# Tpst Protein-tyrosine sulfotransferase in Drosophila melanogaster [Q9VYB7]

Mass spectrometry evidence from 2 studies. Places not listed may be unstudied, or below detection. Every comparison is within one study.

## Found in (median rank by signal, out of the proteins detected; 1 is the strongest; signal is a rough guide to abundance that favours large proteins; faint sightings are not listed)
* prepupa; #4200 of 6900 (1 study)

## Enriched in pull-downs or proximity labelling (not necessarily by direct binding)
* Hrp48-GFP pull-down vs GFP alone — anti-GFP pull-downs from ovaries of transgenic Drosophila melanogaster flies — quantified only in Hrp48 (n=3)
* Nanos-GFP pull-down vs GFP alone — anti-GFP pull-downs from ovaries of transgenic Drosophila melanogaster flies — quantified only in Nanos (n=3)
* Vasa-GFP pull-down vs GFP alone — anti-GFP pull-downs from ovaries of transgenic Drosophila melanogaster flies — quantified only in Vasa (n=3)